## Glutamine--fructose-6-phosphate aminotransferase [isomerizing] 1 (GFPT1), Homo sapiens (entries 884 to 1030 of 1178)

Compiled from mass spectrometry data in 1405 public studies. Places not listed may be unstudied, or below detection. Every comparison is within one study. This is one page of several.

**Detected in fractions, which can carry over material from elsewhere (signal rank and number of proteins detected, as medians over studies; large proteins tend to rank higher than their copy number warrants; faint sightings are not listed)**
RS4;11 cells, cell surface | #640 of 2600 (1 study)
HIPEC cells, extracellular vesicles | #590 of 2200 (1 study)
Expi293F cells, extracellular vesicles | #670 of 2900 (1 study)
COLO 205 cells, culture medium | #590 of 2200 (1 study)
Caco-2 cells, membranes | #650 of 2600 (1 study)
MDA-MB-231 cells, extracellular vesicles | #560 of 1900 (1 study)
nasal epithelial cells, mucus | #830 of 4000 (1 study)
BEL-1 cells, cell surface | #640 of 2300 (1 study)
metastatic melanoma tissue, extracellular vesicles | #1100 of 6000 (1 study)
LS1034 cells, culture medium | #1000 of 5700 (1 study)
kidney organoids, extracellular matrix | #820 of 3500 (1 study)
brain microvascular endothelial cells, extracellular vesicles | #760 of 2900 (1 study)
HCT116 cells, culture medium | #720 of 2500 (1 study)
iPSC-derived cardiac fibroblast matrix, decellularized extracellular matrix | #1100 of 5700 (1 study)
pancreatic cancer cell lines, cell surface | #870 of 3600 (1 study)
ASC52telo cells, extracellular vesicles | #890 of 3700 (1 study)
amniotic fluid, extracellular vesicles | #950 of 4100 (2 studies, 840 to 1100)
MOLM-14 cells, extracellular vesicles | #800 of 2800 (1 study)
kidney organoids, cellular fraction | #990 of 4100 (1 study)
NGP cells, plasma membrane | #1100 of 5500 (1 study)
fibroblasts, organelles (Homo sapiens with Murine respirovirus) | #1300 of 6700 (1 study)
HEK293 cells, soluble fraction | #1100 of 4300 (1 study)
NCCIT cells, membranes | #960 of 3400 (1 study)
fibroblasts, organelles | #1400 of 6700 (1 study)
neuroblastoma xenograft, plasma membrane | #1200 of 4400 (1 study)

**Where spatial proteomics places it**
cytosol | U2OS cells, HFFF2 cells, HEK293 cells, THP-1 cells, iPSC-CMs, A549 cells
dense cytosol | MRC-5 cells, fibroblasts
cytoplasm | MRC-5 cells, fibroblasts, HCT116 cells

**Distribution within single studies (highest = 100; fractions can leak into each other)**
kidney cancer cell lines 100, pleura cancer cell lines 86, large intestine cancer cell lines 80, stomach cancer cell lines 66, down to upper aerodigestive tract cancer cell lines 31
HCC1419 cells 100, BT-20 cells 66, HCC38 cells 61, HCC1143 cells 58, down to CAL-51 cells 43
SUM185PE cells 100, HCC2157 cells 80, MDA-MB-231 cells 61, MDA-MB-468 cells 54, down to BT-549 cells 40
induced pluripotent stem cells 100, neural progenitor cells 17, cortical neurons 13
hepatic stellate cells 100, liver sinusoidal endothelial cells 38, hepatocytes 36, Kupffer cells 12
foreskin fibroblasts 100, induced pluripotent stem cells 69, embryoid bodies 42
foreskin fibroblasts 100, embryonic stem cells 80, embryoid bodies 56
Caki-2 cells 100, A-498 cells 97, ACHN cells 56, Caki-1 cells 43, down to ECRF24 cells 39
EBV B lymphoblastoid cells cell surface 100, SUP-B15 cells cell surface 44, SEM cells cell surface 43, TOM-1 cells cell surface 34, down to REH cells cell surface 15
SD-1 cells 100, HEL92.1.7 cells 44, UT-7 cells 43, RS4;11 cells 40, down to MM1 cells 12
G-361 cells 100, SK-MEL-3 cells 96, RPMI-7951 cells 56, SH-4 cells 53, down to SK-MEL-1 cells 40
TT cells 100, COR-L24 cells 81, SU.86.86 cells 79, KYSE-270 cells 37
AsPC-1 cells 100, PL45 cells 46, Hs 766T cells 43, MIA PaCa-2 cells 25
Caco-2 cells membranes 100, PNT2 cells membranes 63
NUGC cells 100, MKN cells 35, HFE cells 24
fractions of trophectoderm stem cells: nanovesicles 100, whole 53, extracellular vesicles 46
adipocytes 100, white adipose tissue 59, stromal vascular fraction 29
U2OS cells 100, RPE1 cells 76, HCT116 cells 52, HEK293T cells 36
PLC/PRF/5 cells 100, Huh7 cells 62, HepG2 cells 59, HuH-6 cells 50, down to PH5CH hepatocytes 17
LPS141 cells 100, K562 cells 76, Jurkat cells 58, A431 cells 57, down to SK-MEL-147 cells 25
AsPC-1 cells 100, SW1990 cells 81, HPAC cells 78, Panc 10.05 cells 72, down to MIA PaCa-2 cells 19
HepG2 cells 100, RKO cells 55, LNCaP cells 44, U2OS cells 42, down to K562 cells 20
PLC/PRF/5 cells 100, Huh7 cells 62, HepG2 cells 60, Huh-6 cells 50, down to PH5CM-LTb1 cells 12
CaOV3 cells 100, KURAMOCHI cells 94, OVSAHO cells 91, SK-OV-3 cells 71, down to NIH:OVCAR-3 cells 27
gastric tumor tissue 100, gastric tumor stroma 32, gastric tumor tissue immune cells 18
fractions of neural stem cells: cytosol 100, whole 87, nucleus 20
K562 cells 100, MOLM-16 cells 72, NOMO-1 cells 36
MDA-MB-231 cells 100, MCF10A cells 43, BT-549 cells 35
fractions of MDA-MB-231 cells: small extracellular vesicles 100, blebbisomes 65, motile vesicles 51, large extracellular vesicles 35

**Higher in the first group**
human 22Rv1 prostate cancer cells; PeS-9 (4 µM, 48 h) vs DMSO vehicle: 1.9x (n=3)
human 22Rv1 prostate cancer cells vs human RWPE-1 benign prostate epithelial cells; 22Rv1 prostate cancer cells vs benign RWPE-1 cells, both in MEM: 2.3x (n=3)
human A1847 ovarian cancer cells; dBET6-resistant vs parental: 1.9x (n=4)
human A1847 ovarian cancer cells; thalidomide-degrader-resistant vs parental: 1.7x (n=4)
human A375 melanoma cells; auranofin vs untreated control: 1.7x (n=3)
adrenal gland tissue from children; adrenocortical tumour vs normal adrenal tissue: 1.6x (n=32)
primary B cells isolated from human peripheral blood and cultured; EBV infection (2 days) vs uninfected: 1.5x (n=3)
primary B cells isolated from human peripheral blood and cultured; EBV infection (4 days) vs uninfected: 2.3x (n=3)
primary B cells isolated from human peripheral blood and cultured; EBV infection (7 days) vs uninfected: 2.6x (n=3)
primary B cells isolated from human peripheral blood and cultured; EBV infection (14 days) vs uninfected: 3.3x (n=3)
primary B cells isolated from human peripheral blood and cultured; EBV infection (28 days) vs uninfected: 5x (n=3)
surgically resected breast tissue from patients with triple-negative breast cancer; triple-negative breast tumor vs matched adjacent non-tumor tissue: 2.5x (n=9)
human BxPC-3 pancreatic ductal adenocarcinoma cells; RS-35d (20 µM, 24 h) vs DMSO vehicle: 2.3x (n=3)
human Calu-3 cells; SARS-CoV-2 infection (24 h) vs mock: 2x (n=3)
primary chronic lymphocytic leukemia B cells from peripheral blood of patients, cultured ex vivo; 96 h after BCR stimulation vs before stimulation: 3.5x (n=6)
differentiated epithelial cells of human colon organoids grown in vitro vs stem cells of human colon organoids grown in vitro; differentiated cells vs stem cells: 2.3x (n=3)
goblet cells of human colon organoids grown in vitro vs stem cells of human colon organoids grown in vitro; goblet cells vs stem cells: 1.6x (n=3)
colorectal cancer patient-derived organoid cells expanded in culture; interferon gamma (600 ng/ml, 48 h) vs DMSO vehicle control: 1.8x (n=3)
primary human coronary artery endothelial cells cultured for 7 days; 1% O2 vs 20% O2 for 7 days: 1.5x (n=5)
cultured human cells; covalent PIN1 inhibitor CL41 vs DMSO: 1.3x (n=2)
adipocytes differentiated in culture from stromal vascular fraction cells of human subcutaneous adipose tissue; rosiglitazone vs solvent control: 1.6x (n=7)
pan-cytokeratin-positive keratinocytes laser-microdissected from FFPE skin biopsies of people; toxic epidermal necrolysis vs healthy skin: 1.6x (n=5)
esophageal biopsies from humans; Barrett's esophagus vs normal esophagus: 6.6x (n=5)
human HCT116 cells with auxin-inducible degron-tagged UPF1; auxin-induced UPF1 depletion (24 h) vs DMSO: 1.6x (n=4)
human HEK293T cells; MG132 vs DMSO in cysteine-free medium: 3x (n=4)
CD34-positive hematopoietic stem cells from mobilized peripheral blood of healthy donors, expanded in vitro; 14 days on 2D polystyrene vs day 0: 1.9x (n=4)
CD34-positive hematopoietic stem cells from mobilized peripheral blood of healthy donors, expanded in vitro; 14 days on 3D PDMS scaffolds vs day 0: 2.2x (n=4)
human induced pluripotent stem cells undergoing hepatogenic differentiation; day 12 of hepatogenic differentiation vs day 0 undifferentiated: 2.2x (n=4)
human induced pluripotent stem cells undergoing hepatogenic differentiation; day 12 of HC3X differentiation vs day 0 undifferentiated: 2.1x (n=4)
immature hepatocytes (day 16 of differentiation) derived from human embryonic stem cells; HNF4A DNA-binding domain deletion vs wild type, at day 16: 2.3x (n=4)
human HT29 colorectal cancer cells; PHD2 and GSTP1 double knockout vs control: 1.9x (n=3)
human HT-29 colorectal adenocarcinoma cells; 25 µM mitragynine (24 h) vs DMSO vehicle: 1.5x (n=5)
human hTERT RPE-1 retinal pigment epithelial cells; ionizing radiation-induced senescence vs proliferating cells: 2.2x (n=4)
human Huh7.5 hepatoma cells transduced with lentivirus; dengue virus 2 infection vs mock, in empty-vector control cells: 2.2x (n=5)
induced hepatocytes differentiated from human iPSCs in culture vs human induced pluripotent stem cells; induced hepatocytes vs iPSCs, both control: 2.2x (n=5)
human Ff-I01 iPSCs differentiated into hepatocyte-like cells in 2D culture; day 4 of differentiation vs day 0 iPSCs: 1.5x (n=2)
human Ff-I01 iPSCs differentiated into hepatocyte-like cells in 2D culture; day 21 of differentiation vs day 0 iPSCs: 2.2x (n=3)
human jejunal enteroids derived from adult stem cells; basal-out suspension culture vs Matrigel culture, both in differentiation medium for 6 days: 2x (n=4)
human jejunal enteroids derived from adult stem cells; apical-out suspension culture vs Matrigel culture, both in differentiation medium for 6 days: 2.2x (n=4)
lysosomes isolated by Lyso-IP from human K562 CRISPRi cells (total lysosomal extract); ATP6V1E1 knockdown vs non-targeting control: 1.8x (n=3)
human LNCaP prostate cancer cells vs human RWPE-1 benign prostate epithelial cells; LNCaP prostate cancer cells vs benign RWPE-1 cells, both in MEM: 1.6x (n=3)
human LNCaP cells grown in charcoal-stripped serum medium; 10 nM R1881 vs ethanol vehicle: 1.8x (n=3)
lung tissue of non-small cell lung cancer patients; lung tumor vs normal tumor-adjacent tissue: 1.8x (n=25)
airway cells laser-microdissected from human lung tissue sections; fibrotic uninvolved airways vs non-fibrotic control airways: 1.9x (n=6)
airway cells laser-microdissected from human lung tissue sections; fibrotic honeycomb airways vs non-fibrotic control airways: 4x (n=6)
airway cells laser-microdissected from human lung tissue sections; fibrotic honeycomb airways vs fibrotic uninvolved airways: 1.8x (n=10)
monocyte-derived myeloid cells from healthy human blood donors vs monocytes from healthy human blood donors; M1 macrophages vs monocytes: 3.1x (n=3)
monocyte-derived myeloid cells from healthy human blood donors vs monocytes from healthy human blood donors; M2 macrophages vs monocytes: 3.5x (n=3)
human MCF10A cells; TGF-β1 (10 days) vs untreated: 2x (n=2)
human MCF7 breast cancer cells; STARD7 shRNA knockdown vs control shRNA: 1.6x (n=3)
human MDA-MB-231 breast cancer cells; palbociclib (7 days) vs DMSO, in serum-containing medium: 1.5x (n=2)
human MDA-MB-231 breast cancer cells; palbociclib (7 days) vs DMSO, serum-free medium for the last 24 h: 1.6x (n=3)
serum-free culture medium of human MDA-MB-231 breast cancer cells; palbociclib (7 days) vs DMSO: 1.6x (n=3)
human MDA-MB-231 triple-negative breast cancer cells; TR-57 (150 nM, 48 h) vs DMSO vehicle: 1.9x (n=11)
human MDA-MB-231 breast cancer cells vs human MCF-10A breast epithelial cells; MDA-MB-231 triple-negative breast cancer cells vs non-tumorigenic MCF-10A cells: 2.3x (n=9)
human MDA-MB-231 triple-negative breast cancer cells; radioresistant vs parental (radiosensitive): 1.6x (n=3)
human MDA-MB-435 cells; CPYPP (10 µM, 24 h) vs untreated: 2.2x (n=2)
human NCI-H510 small cell lung cancer cells with doxycycline-inducible ONECUT2; ONECUT2 induction with doxycycline vs uninduced: 1.7x (n=4)
human high-grade serous ovarian cancer cells; BCL2 inhibitor (72 h) vs DMSO: 1.6x (n=3)
human pancreatic ductal adenocarcinoma cells; JWJ-01-306 (5 days) vs DMSO: 2.3x (n=3)
human pancreatic ductal adenocarcinoma cells; sotorasib plus JWJ-01-306 vs sotorasib alone (5 days): 1.9x (n=3)
pancreatic cells differentiated in vitro from human embryonic stem cell line HUES8; day 59 duct-like organoids vs day 13 pancreatic progenitors: 1.8x (n=3)
human PC-3 prostate cancer cells; long-term zinc treatment vs untreated: 1.6x (n=3)
human PC3 prostate cancer cells vs human RWPE-1 benign prostate epithelial cells; PC3 prostate cancer cells vs benign RWPE-1 cells, both in MEM: 2.5x (n=3)
human PC3 cells; compound T (48 h) vs DMSO: 1.6x (n=3)
human PC-3 prostate cancer cells; β-boswellic acid (50 µM, 48 h) vs untreated: 1.7x (n=3)
laser-microdissected cells from formalin-fixed prostate tissue of a patient with signet ring cell carcinoma; signet ring carcinoma cells vs non-cancerous epithelial cells: 2.4x (n=3)
human RD embryonal rhabdomyosarcoma cells; STAU1 knockdown vs control: 1.7x (n=3)
human induced pluripotent stem cell-derived retinal pigment epithelium monolayers; 48 h after enzymatic dissociation vs undissociated monolayer: 1.4x (n=3)
human RPE1 cells arrested in G1 with palbociclib; palbociclib alone (enlarged) vs palbociclib plus Torin1 for 6 days: 1.8x (n=3)
human RPE1 cells arrested in G1 with palbociclib; enlarged cells vs contact-inhibited cells, both in palbociclib for 6 days: 1.5x (n=3)
in vitro differentiated human SGBS adipocytes; rosiglitazone vs DMSO (4 days): 1.5x (n=4)
in vitro differentiated human SGBS adipocytes; 10 µM TBBPA vs DMSO (4 days): 1.8x (n=4)
in vitro differentiated human SGBS adipocytes; rosiglitazone vs DMSO (8 days): 1.7x (n=3)
in vitro differentiated human SGBS adipocytes; 10 µM TBBPA vs DMSO (8 days): 2.5x (n=4)
in vitro differentiated human SGBS adipocytes; 10 µM TCBPA vs DMSO (8 days): 2.2x (n=4)
full-thickness skin biopsies from leg wounds of healthy older adults; 7 days after wounding vs 1 day after wounding: 1.5x (n=14)
human SNU475 hepatocarcinoma cells; PRDX6 knockout vs wild type: 1.7x (n=4)
human SW1222 colorectal cancer cells; hypoxia vs normoxia, both at pH 6.4: 1.5x (n=3)
human VCaP prostate cancer cells after 2 days in hormone-deprived medium; 1 nM R1881 for 14 h vs DMSO: 1.6x (n=3)
human VCaP prostate cancer cells after 2 days in hormone-deprived medium; 1 nM R1881 for 28 h vs DMSO: 2.6x (n=3)

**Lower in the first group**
chromatin fraction of human BLaER1 cells; 24 h after induction vs uninduced, both DMSO vehicle: 1.6x (n=3)
human bone marrow-derived mesenchymal stromal cells expanded in culture; adipogenic differentiation (14 days) vs undifferentiated: 3x (n=5)
human Caki-1 clear cell renal carcinoma cells; ERRα shRNA knockdown vs control shRNA: 1.5x (n=3)
human cerebral organoids derived from stem cells; day 25 vs day 0 of differentiation: 1.7x (n=4)
human cerebral organoids derived from stem cells; day 43 vs day 0 of differentiation: 1.7x (n=4)
human cerebral organoids derived from stem cells; day 70 vs day 0 of differentiation: 1.5x (n=4)
human CHLA-10 Ewing sarcoma cells with doxycycline-inducible EWSR1-FLI1 shRNA; doxycycline-induced EWSR1-FLI1 knockdown vs untreated: 1.6x (n=3)
10-week cortical organoids differentiated from human induced pluripotent stem cells vs human induced pluripotent stem cells (UCLiOO017-A-1 line); cortical organoids (IDMA medium) vs undifferentiated iPSCs: 1.8x (n=3)
10-week cortical organoids differentiated from human induced pluripotent stem cells vs human induced pluripotent stem cells (UCLiOO017-A-1 line); cortical organoids (BrainPhys medium) vs undifferentiated iPSCs: 2.7x (n=3)